Gallus gallus FAAHL Amidase domain-containing protein

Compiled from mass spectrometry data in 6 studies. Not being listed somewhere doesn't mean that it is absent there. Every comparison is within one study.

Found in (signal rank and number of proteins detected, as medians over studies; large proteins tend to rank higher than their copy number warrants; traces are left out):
* bursa of Fabricius (Gallus gallus with Reticuloendotheliosis virus) [no. 1300 of 5600 (1 study)]
* liver [no. 1900 of 5300 (1 study)]
* brain [no. 2500 of 6300 (1 study)]
* midbrain [no. 2900 of 5800 (1 study)]
* chondrogenic micromass culture [no. 3400 of 5900 (1 study)]

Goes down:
* chondrogenic micromass cultures from chicken embryonic limb bud chondroprogenitor cells | day 15 vs day 1 of chondrogenic culture | 1.8-fold (n=3)

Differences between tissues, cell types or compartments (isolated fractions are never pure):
* Gallus gallus embryo cells | migrasomes (collagen) vs cell body | 3-fold higher (n=3)